Title: NCU16888 (RanBD1 domain-containing protein) in Neurospora crassa

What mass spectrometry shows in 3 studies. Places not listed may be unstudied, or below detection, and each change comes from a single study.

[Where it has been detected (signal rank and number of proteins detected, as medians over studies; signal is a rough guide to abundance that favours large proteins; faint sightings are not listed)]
conidia — #1700 of 3600 (1 study)
cultured cells — #1800 of 3200 (2 studies, 1700 to 1800)
mycelium — #2200 of 3600 (1 study)